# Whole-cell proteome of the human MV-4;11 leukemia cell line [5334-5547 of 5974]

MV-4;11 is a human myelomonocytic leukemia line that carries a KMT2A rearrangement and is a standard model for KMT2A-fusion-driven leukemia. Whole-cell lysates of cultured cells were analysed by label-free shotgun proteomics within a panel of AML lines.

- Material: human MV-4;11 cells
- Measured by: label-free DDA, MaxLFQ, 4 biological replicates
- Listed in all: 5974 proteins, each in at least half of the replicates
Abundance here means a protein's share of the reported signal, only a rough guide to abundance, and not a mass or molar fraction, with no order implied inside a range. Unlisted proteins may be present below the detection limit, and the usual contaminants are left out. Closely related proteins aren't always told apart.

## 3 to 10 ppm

- ABCC1
- ABL1
- ABRAXAS1
- ACAP1
- AGAP3
- AGPAT1
- AIDA
- ALG10/ALG10B
- ALG3
- ALG8
- ALG9
- ALKBH4
- ARFRP1
- ATF7
- ATG12
- ATG2B
- ATG4C
- ATP13A3
- BDH2
- BLTP2
- BRCA1
- BRD9
- C15orf40
- C2orf76
- CAMK1D
- CCNT2
- CD320
- CD9
- CDCA5
- CDT1
- CEBPD
- CEP135
- CEP44
- CERS5
- CINP
- CLIP2
- COMMD6
- COMTD1
- COQ4
- COX19
- CRTC1
- CYBRD1
- DCAF11
- DCAF16
- DDX11
- DDX19B
- DENND4B
- DENND4C
- DEPTOR
- DHRS1
- DHX57
- DIS3L
- EMILIN2
- ENDOG
- ERG28
- ESCO2
- FAM111A
- FBXL12
- FBXL18
- FBXO45
- FCGRT
- FGL2
- FIGNL1
- GALNT3
- GALNT6
- GAS7
- GCH1
- GDAP2
- GLIPR2
- GLMP
- GPX7
- H6PD
- ICMT
- IL2RG
- ING5
- INPP4A
- INTS15
- IPO13
- KCTD15
- KDM6A/UTY
- KYAT1
- LAMTOR4
- LMAN2L
- LMBRD2
- LOXL3
- LRRC25
- MAN1A2
- MAP2K6
- MAP3K1
- MAST3
- MCRS1
- MED10
- MED21
- METAP1D
- MFN1
- MIB1
- MLLT10
- MOV10
- MRFAP1
- MTMR3
- MTX3
- MVB12A
- N4BP2
- NAA80
- NAGLU
- NAGPA
- NCOA3
- NDOR1
- NDUFAF6
- NFATC2
- NFYA
- NKIRAS2
- NOTCH2
- NPRL3
- NR2C2
- OCRL
- ORAI1
- PANK2
- PDE4D
- PEX6
- PFKFB2
- PHACTR4
- PHF21A
- PHF23
- PIBF1
- PITPNC1
- PLAU
- PLPP6
- PRKCQ
- PRUNE1
- PSMC3IP
- PTGS1
- PUS7L
- PYROXD1
- RABL2B/RABL2A
- RAD1
- RANBP10
- RANGRF
- RCHY1
- RELCH
- RETREG2
- RHBDF2
- RINL
- RIPK2
- RIPK3
- RNF169
- RNF5
- RNPC3
- RP9
- RPP25L
- S100B
- S1PR4
- SHARPIN
- SINHCAF
- SIRT3
- SKA3
- SKAP2
- SLC12A7
- SLC26A2
- SLC30A6
- SLC35F6
- SLC5A6
- SLC67A1
- SLC9A6
- SLFN11
- SNRK
- SNX15
- SOWAHD
- SPAG5
- SPINDOC
- SPINT2
- SPPL2A
- SSBP4
- ST3GAL1
- SUDS3
- SUPT7L
- SYNE2
- TANGO2
- TAOK2
- TASOR2
- THAP11
- THEM4
- TIFA
- TIMP1
- TMEM164
- TMEM69
- TMEM87B
- TMPPE
- TP53I3
- TRPT1
- TTC7A
- UBAC2
- UCKL1
- UXS1
- VGLL4
- VMA22
- VRK2
- WDCP
- WDSUB1
- WDTC1
- YIF1B
- YIPF6
- YPEL5
- ZBED4
- ZBTB11
- ZBTB21
- ZCCHC7
- ZDHHC20
- ZFAND5
- ZHX2
- ZNF579
- ZNF768
- ZNF8
- ZNRF2